== Xenopus tropicalis dsc3 (Desmocollin 3) ==

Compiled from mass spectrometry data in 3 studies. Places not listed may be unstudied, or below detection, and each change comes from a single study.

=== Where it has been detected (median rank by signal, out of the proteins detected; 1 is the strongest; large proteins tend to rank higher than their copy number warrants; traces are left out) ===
• toe tip with claw  #17 of 2100 (1 study)
• toe tip  #180 of 2300 (1 study)
• stratum corneum  #120 of 290 (1 study)
• back skin  #460 of 2100 (1 study)

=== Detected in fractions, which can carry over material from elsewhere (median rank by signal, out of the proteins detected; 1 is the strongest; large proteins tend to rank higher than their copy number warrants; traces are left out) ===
• skin, stratum corneum  #68 of 1200 (1 study)

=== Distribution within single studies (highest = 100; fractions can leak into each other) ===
• toe tip with claw 100, toe tip 6, back skin 1

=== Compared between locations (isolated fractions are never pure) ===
• Xenopus tropicalis; clawed inner toe tips vs back skin: 78x higher (n=3)